Title: Homo sapiens cDNA FLJ52936, weakly similar to Tropomyosin alpha-4 chain (B4DTB1)

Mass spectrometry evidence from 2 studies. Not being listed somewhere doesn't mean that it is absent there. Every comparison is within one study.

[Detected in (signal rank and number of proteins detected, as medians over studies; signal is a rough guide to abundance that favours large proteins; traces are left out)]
• SEM cells — rank 54 of 8100 (1 study)
• Mast97 cells — rank 340 of 8700 (1 study)
• MAST109 cells — rank 360 of 8700 (1 study)
• KCNR cells — rank 420 of 8700 (1 study)